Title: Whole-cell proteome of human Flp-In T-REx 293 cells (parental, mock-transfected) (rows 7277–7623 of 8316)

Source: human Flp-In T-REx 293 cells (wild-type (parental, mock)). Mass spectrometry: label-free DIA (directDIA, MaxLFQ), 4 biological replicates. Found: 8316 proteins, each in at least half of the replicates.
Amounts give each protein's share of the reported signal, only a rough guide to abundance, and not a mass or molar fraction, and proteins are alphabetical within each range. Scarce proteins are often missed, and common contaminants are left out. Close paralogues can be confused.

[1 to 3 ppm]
gene name	protein name
AASDH	Beta-alanine-activating enzyme
ABHD10	Palmitoyl-protein thioesterase ABHD10, mitochondrial
ABHD18	Protein ABHD18
ABHD3	Phospholipase ABHD3
ABHD8	Protein ABHD8
ABITRAM	Protein Abitram
ACSL6	Long-chain-fatty-acid--CoA ligase 6
ACVR2B	Activin receptor type-2B
ADAT1	tRNA-specific adenosine deaminase 1
ADIPOR2	Adiponectin receptor protein 2
ADPRHL1	Inactive ADP-ribosyltransferase ARH2
ALG10	Dol-P-Glc:Glc(2)Man(9)GlcNAc(2)-PP-Dol alpha-1,2-glucosyltransferase
ALKBH8	tRNA (carboxymethyluridine(34)-5-O)-methyltransferase ALKBH8
AMMECR1	Nuclear protein AMMECR1
AMOTL2	Angiomotin-like protein 2
ANKRD20A4P/ANKRD20A8P/ANKRD20A2P/…	Putative ankyrin repeat domain-containing protein 20A4
ANKS6	Ankyrin repeat and SAM domain-containing protein 6
AP5Z1	AP-5 complex subunit zeta-1
ARF3	ADP-ribosylation factor 3
ARHGAP32	Rho GTPase-activating protein 32
ARHGEF28	Rho guanine nucleotide exchange factor 28
ASAP2	Arf-GAP with SH3 domain, ANK repeat and PH domain-containing protein 2
ATF4	Cyclic AMP-dependent transcription factor ATF-4
ATG4C	Cysteine protease ATG4C
BLOC1S3	Biogenesis of lysosome-related organelles complex 1 subunit 3
BLOC1S6	Biogenesis of lysosome-related organelles complex 1 subunit 6
BMP6	Bone morphogenetic protein 6
BROX	BRO1 domain-containing protein BROX
C11orf54	Ester hydrolase C11orf54
C19orf44	Uncharacterized protein C19orf44
C1orf21	Uncharacterized protein C1orf21
C6orf62	Uncharacterized protein C6orf62
C9orf72	Guanine nucleotide exchange factor C9orf72
CACNB3	Voltage-dependent L-type calcium channel subunit beta-3
CAPG	Macrophage-capping protein
CAPRIN2	Caprin-2
CASTOR2	Cytosolic arginine sensor for mTORC1 subunit 2
CCDC125	Coiled-coil domain-containing protein 125
CCDC34	Coiled-coil domain-containing protein 34
CCM2	Cerebral cavernous malformations 2 protein
CCNF	Cyclin-F
CCSER2	Serine-rich coiled-coil domain-containing protein 2
CDK14	Cyclin-dependent kinase 14
CDR2L	Cerebellar degeneration-related protein 2-like
CELSR2	Cadherin EGF LAG seven-pass G-type receptor 2
CEP295	Centrosomal protein of 295 kDa
CEP95	Centrosomal protein of 95 kDa
CERS5	Ceramide synthase 5
CHCHD4	Mitochondrial intermembrane space import and assembly protein 40
CHRNA5	Neuronal acetylcholine receptor subunit alpha-5
CKS2	Cyclin-dependent kinases regulatory subunit 2
CLCN5	H(+)/Cl(-) exchange transporter 5
CNK3/IPCEF1/CNKSR3	CNK3/IPCEF1 fusion protein
CNTNAP3	Contactin-associated protein-like 3
CNTROB	Centrobin
CPM	Carboxypeptidase M
CRIM1	Cysteine-rich motor neuron 1 protein
CRPPA	D-ribitol-5-phosphate cytidylyltransferase
CRTC3	CREB-regulated transcription coactivator 3
CRYBG1	Beta/gamma crystallin domain-containing protein 1
CSPG5	Chondroitin sulfate proteoglycan 5
CTC1	CST complex subunit CTC1
CTNNBL1	Beta-catenin-like protein 1
CYBC1	Cytochrome b-245 chaperone 1
CYP7B1	Cytochrome P450 7B1
CYTH2	Cytohesin-2
DCLRE1B	5' exonuclease Apollo
DDR1	Epithelial discoidin domain-containing receptor 1
DEDD	Death effector domain-containing protein
DENND2B	DENN domain-containing protein 2B
DENND5A	DENN domain-containing protein 5A
DGKA	Diacylglycerol kinase alpha
DHRS2	Dehydrogenase/reductase SDR family member 2, mitochondrial
DHRSX	Polyprenol dehydrogenase
DMWD	Dystrophia myotonica WD repeat-containing protein
DNAJC14	DnaJ homolog subfamily C member 14
DOCK8	Dedicator of cytokinesis protein 8
DUSP16	Dual specificity protein phosphatase 16
DYM	Dymeclin
DYNC1I1	Cytoplasmic dynein 1 intermediate chain 1
DYRK2	Dual specificity tyrosine-phosphorylation-regulated kinase 2
E2F8	Transcription factor E2F8
E4F1	Transcription factor E4F1
EDEM1	ER degradation-enhancing alpha-mannosidase-like protein 1
EDEM2	ER degradation-enhancing alpha-mannosidase-like protein 2
EFCAB7	EF-hand calcium-binding domain-containing protein 7
EFEMP1	EGF-containing fibulin-like extracellular matrix protein 1
ELL3	RNA polymerase II elongation factor ELL3
ELMO1	Engulfment and cell motility protein 1
ENKD1	Enkurin domain-containing protein 1
EPOP	Elongin BC and Polycomb repressive complex 2-associated protein
ERN1	Serine/threonine-protein kinase/endoribonuclease IRE1
FAT3	Protocadherin Fat 3
FBXO30	F-box only protein 30
FBXO33	F-box only protein 33
FBXW7	F-box/WD repeat-containing protein 7
FCHSD2	F-BAR and double SH3 domains protein 2
FHOD3	FH1/FH2 domain-containing protein 3
FICD	Protein adenylyltransferase FICD
FRMD5	FERM domain-containing protein 5
FRMPD4	FERM and PDZ domain-containing protein 4
FRRS1	Ferric-chelate reductase 1
FZD3	Frizzled-3
FZD7	Frizzled-7
GALE	UDP-glucose 4-epimerase
GAS6	Growth arrest-specific protein 6
GID8	Glucose-induced degradation protein 8 homolog
GK5	Glycerol kinase 5
GMEB2	Glucocorticoid modulatory element-binding protein 2
GPATCH3	G patch domain-containing protein 3
GRIP1	Glutamate receptor-interacting protein 1
GRK3	G protein-coupled receptor kinase 3
GUCY1A1	Guanylate cyclase soluble subunit alpha-1
GUCY1A2	Guanylate cyclase soluble subunit alpha-2
HDAC7	Histone deacetylase 7
HECW2	E3 ubiquitin-protein ligase HECW2
HERC3	Probable E3 ubiquitin-protein ligase HERC3
HID1	Protein HID1
HOOK2	Protein Hook homolog 2
HOXC6	Homeobox protein Hox-C6
HPSE	Heparanase
HROB	Homologous recombination OB-fold protein
IFFO1	Non-homologous end joining factor IFFO1
IFFO2	Intermediate filament family orphan 2
IFT25	Intraflagellar transport protein 25 homolog
IFT43	Intraflagellar transport protein 43 homolog
IL1RAP	Interleukin-1 receptor accessory protein
IRAK1BP1	Interleukin-1 receptor-associated kinase 1-binding protein 1
ISOC2	Isochorismatase domain-containing protein 2
ITPKB	Inositol-trisphosphate 3-kinase B
KATNBL1	KATNB1-like protein 1
KBTBD2	Kelch repeat and BTB domain-containing protein 2
KBTBD4	Kelch repeat and BTB domain-containing protein 4
KDM6B	Lysine-specific demethylase 6B
KIAA0232	Uncharacterized protein KIAA0232
KIAA1328	Protein hinderin
KIF26B	Kinesin-like protein KIF26B
KLHL41	Kelch-like protein 41
KMT5B	Histone-lysine N-methyltransferase KMT5B
LAMA3	Laminin subunit alpha-3
LDHC	L-lactate dehydrogenase C chain
LGALSL	Galectin-related protein
LGR5	Leucine-rich repeat-containing G-protein coupled receptor 5
LIFR	Leukemia inhibitory factor receptor
LIMD2	LIM domain-containing protein 2
LIMK1	LIM domain kinase 1
LMX1B	LIM homeobox transcription factor 1-beta
LPIN3	Phosphatidate phosphatase LPIN3
LPL	Lipoprotein lipase
LRFN4	Leucine-rich repeat and fibronectin type-III domain-containing protein 4
LRRC14	Leucine-rich repeat-containing protein 14
LRRC45	Leucine-rich repeat-containing protein 45
LRRC49	Leucine-rich repeat-containing protein 49
LRRC53	Leucine-rich repeat-containing protein 53
LRRTM4	Leucine-rich repeat transmembrane neuronal protein 4
LTBP4	Latent-transforming growth factor beta-binding protein 4
LYSMD2	LysM and putative peptidoglycan-binding domain-containing protein 2
MAP6D1	MAP6 domain-containing protein 1
MAPK8IP2	C-Jun-amino-terminal kinase-interacting protein 2
MCF2L	Guanine nucleotide exchange factor DBS
MCRIP2	MAPK regulated corepressor interacting protein 2
MED12L	Mediator of RNA polymerase II transcription subunit 12-like protein
MED25	Mediator of RNA polymerase II transcription subunit 25
METTL25	Probable methyltransferase-like protein 25
METTL6	tRNA N(3)-cytidine methyltransferase METTL6
MFSD12	Major facilitator superfamily domain-containing protein 12
MIB2	E3 ubiquitin-protein ligase MIB2
MICB	MHC class I polypeptide-related sequence B
MME	Neprilysin
MOCS2	Molybdopterin synthase catalytic subunit
MON1A	Vacuolar fusion protein MON1 homolog A
MRC2	C-type mannose receptor 2
MRPL42	Large ribosomal subunit protein mL42
MRPS28	Small ribosomal subunit protein bS1m
MTMR14	Phosphatidylinositol-3,5-bisphosphate 3-phosphatase MTMR14
MVB12B	Multivesicular body subunit 12B
MXD1	Max dimerization protein 1
MYL1	Myosin light chain 1/3, skeletal muscle isoform
MYOF	Myoferlin
NAGPA	N-acetylglucosamine-1-phosphodiester alpha-N-acetylglucosaminidase
NBEAL2	Neurobeachin-like protein 2
NBR1	Next to BRCA1 gene 1 protein
NDFIP2	NEDD4 family-interacting protein 2
NENF	Neudesin
NEU3	Sialidase-3
NGEF	Ephexin-1
NMI	N-myc-interactor
NRBP2	Nuclear receptor-binding protein 2
OSBP2	Oxysterol-binding protein 2
PALM3	Paralemmin-3
PARPBP	PCNA-interacting partner
PARVB	Beta-parvin
PAX7	Paired box protein Pax-7
PCGF5	Polycomb group RING finger protein 5
PCSK5	Proprotein convertase subtilisin/kexin type 5
PDE4D	3',5'-cyclic-AMP phosphodiesterase 4D
PELI2	E3 ubiquitin-protein ligase pellino homolog 2
PER1	Period circadian protein homolog 1
PHLPP2	PH domain leucine-rich repeat-containing protein phosphatase 2
PIK3CB	Phosphatidylinositol 4,5-bisphosphate 3-kinase catalytic subunit beta isoform
PJA1	E3 ubiquitin-protein ligase Praja-1
PLEKHG5	Pleckstrin homology domain-containing family G member 5
PLEKHH2	Pleckstrin homology domain-containing family H member 2
PLEKHO2	Pleckstrin homology domain-containing family O member 2
PLXNA2	Plexin-A2
POLI	DNA polymerase iota
POSTN	Periostin
PPP1R16A	Protein phosphatase 1 regulatory subunit 16A
PRICKLE1	Prickle-like protein 1
PRIMPOL	DNA-directed primase/polymerase protein
PRKD1	Serine/threonine-protein kinase D1
PRPF40B	Pre-mRNA-processing factor 40 homolog B
PTPRQ	Phosphatidylinositol phosphatase PTPRQ
RAB11FIP3	Rab11 family-interacting protein 3
RAB27B	Ras-related protein Rab-27B
RAB28	Ras-related protein Rab-28
RAB40C	Ras-related protein Rab-40C
RAD51B	DNA repair protein RAD51 homolog 2
RAD51D	DNA repair protein RAD51 homolog 4
RAP1GAP2	Rap1 GTPase-activating protein 2
RAPGEF2	Rap guanine nucleotide exchange factor 2
RCBTB2	RCC1 and BTB domain-containing protein 2
RECK	Reversion-inducing cysteine-rich protein with Kazal motifs
REEP4	Receptor expression-enhancing protein 4
RGS12	Regulator of G-protein signaling 12
RILPL2	RILP-like protein 2
RIPOR1	Rho family-interacting cell polarization regulator 1
RMDN2	Regulator of microtubule dynamics protein 2
RPAP1	RNA polymerase II-associated protein 1
RTEL1	Regulator of telomere elongation helicase 1
RTL6	Retrotransposon Gag-like protein 6
RWDD1	RWD domain-containing protein 1
S100A9	Protein S100-A9
SAC3D1	SAC3 domain-containing protein 1
SANBR	SANT and BTB domain regulator of class switch recombination
SEMA4D	Semaphorin-4D
SEMA4F	Semaphorin-4F
SEPTIN10	Septin-10
SFI1	Protein SFI1 homolog
SFR1	Swi5-dependent recombination DNA repair protein 1 homolog
SH3BP5	SH3 domain-binding protein 5
SHLD2	Shieldin complex subunit 2
SHLD3	Shieldin complex subunit 3
SLC15A4	Solute carrier family 15 member 4
SLC17A5	Sialin
SLC25A28	Mitoferrin-2
SLC26A2	Sulfate transporter
SLC35F5	Solute carrier family 35 member F5
SLC44A2	Choline transporter-like protein 2
SNAP25	Synaptosomal-associated protein 25
SNRK	SNF-related serine/threonine-protein kinase
SNX16	Sorting nexin-16
SPATA13	Spermatogenesis-associated protein 13
SPATA20	Spermatogenesis-associated protein 20
SPATA24	Spermatogenesis-associated protein 24
SPTB	Spectrin beta chain, erythrocytic
SRGAP3	SLIT-ROBO Rho GTPase-activating protein 3
SSH2	Protein phosphatase Slingshot homolog 2
ST3GAL1	CMP-N-acetylneuraminate-beta-galactosamide-alpha-2,3-sialyltransferase 1
STK40	Serine/threonine-protein kinase 40
STXBP6	Syntaxin-binding protein 6
STYX	Serine/threonine/tyrosine-interacting protein
SYNE3	Nesprin-3
SZT2	KICSTOR complex protein SZT2
TACC2	Transforming acidic coiled-coil-containing protein 2
TBC1D25	TBC1 domain family member 25
TBC1D7	TBC1 domain family member 7
TBCC	Tubulin-specific chaperone C
TBCK	TBC domain-containing protein kinase-like protein
TBKBP1	TANK-binding kinase 1-binding protein 1
TCHP	Trichoplein keratin filament-binding protein
TECPR1	Tectonin beta-propeller repeat-containing protein 1
TECPR2	Tectonin beta-propeller repeat-containing protein 2
TEPSIN	AP-4 complex accessory subunit Tepsin
TEX9	Testis-expressed protein 9
TIFA	TRAF-interacting protein with FHA domain-containing protein A
TINF2	TERF1-interacting nuclear factor 2
TMCC3	Transmembrane and coiled-coil domain protein 3
TMEM11	Transmembrane protein 11, mitochondrial
TMEM132A	Transmembrane protein 132A
TMEM168	Transmembrane protein 168
TMEM39B	Transmembrane protein 39B
TMEM63C	Osmosensitive cation channel TMEM63C
TMEM74	Transmembrane protein 74
TMTC2	Protein O-mannosyl-transferase TMTC2
TNFAIP1	BTB/POZ domain-containing adapter for CUL3-mediated RhoA degradation protein 2
TPBG	Trophoblast glycoprotein
TPST2	Protein-tyrosine sulfotransferase 2
TRAK1	Trafficking kinesin-binding protein 1
TRIM39	E3 ubiquitin-protein ligase TRIM39
TSR3	18S rRNA aminocarboxypropyltransferase
TSTD2	Thiosulfate sulfurtransferase/rhodanese-like domain-containing protein 2
TTC12	Tetratricopeptide repeat protein 12
TTC31	Tetratricopeptide repeat protein 31
TTI2	TELO2-interacting protein 2
TTLL5	Tubulin polyglutamylase TTLL5
UBOX5	RING finger protein 37
VLDLR	Very low-density lipoprotein receptor
VPS54	Vacuolar protein sorting-associated protein 54
VPS9D1	VPS9 domain-containing protein 1
VSNL1	Visinin-like protein 1
WASF3	Actin-binding protein WASF3
WDFY2	WD repeat and FYVE domain-containing protein 2
WDR5B	WD repeat-containing protein 5B
WTIP	Wilms tumor protein 1-interacting protein
ZBTB26	Zinc finger and BTB domain-containing protein 26
ZC3H12B	Probable ribonuclease ZC3H12B
ZDHHC8	Palmitoyltransferase ZDHHC8
ZFPM2	Zinc finger protein ZFPM2
ZHX3	Zinc fingers and homeoboxes protein 3
ZKSCAN3	Zinc finger protein with KRAB and SCAN domains 3
ZMYM5	Zinc finger MYM-type protein 5
ZNF133	Zinc finger protein 133
ZNF14	Zinc finger protein 14
ZNF16	Zinc finger protein 16
ZNF174	Zinc finger protein 174
ZNF202	Zinc finger protein 202
ZNF224	Zinc finger protein 224
ZNF230	Zinc finger protein 230
ZNF233	Zinc finger protein 233
ZNF264	Zinc finger protein 264
ZNF30	Zinc finger protein 30
ZNF302	Zinc finger protein 302
ZNF319	Zinc finger protein 319
ZNF354A	Zinc finger protein 354A
ZNF382	Zinc finger protein 382
ZNF430	Zinc finger protein 430
ZNF501	Zinc finger protein 501
ZNF511	Zinc finger protein 511
ZNF543	Zinc finger protein 543
ZNF550	Zinc finger protein 550
ZNF552	Zinc finger protein 552
ZNF584	Zinc finger protein 584
ZNF594	Zinc finger protein 594
ZNF668	Zinc finger protein 668
ZNF675	Zinc finger protein 675
ZNF7	Zinc finger protein 7
ZNF71	Endothelial zinc finger protein induced by tumor necrosis factor alpha
ZNF710/ZNF366	Zinc finger protein 710
ZNF77	Zinc finger protein 77
ZNF784	Zinc finger protein 784
ZNF791	Zinc finger protein 791
ZNF792	Zinc finger protein 792
ZNF805	Zinc finger protein 805
ZNF808	Zinc finger protein 808
ZNF84	Zinc finger protein 84
ZSCAN31	Zinc finger and SCAN domain-containing protein 31